**BP2713 (Hydrolase), Bordetella pertussis**

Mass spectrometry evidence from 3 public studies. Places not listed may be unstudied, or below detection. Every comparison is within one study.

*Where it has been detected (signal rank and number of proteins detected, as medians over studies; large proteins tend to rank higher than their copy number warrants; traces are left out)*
* cultured cells — no. 1300 of 1900 (2 studies, 1000 to 1500)

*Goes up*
* iron-depleted vs iron-replete medium, wild type, in Bordetella pertussis Tohama I cultured in Steiner-Scholte medium: 2-fold (n=4)

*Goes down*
* hfq deletion vs wild type, both in iron-depleted medium, in Bordetella pertussis Tohama I cultured in Steiner-Scholte medium: 2.1-fold (n=4)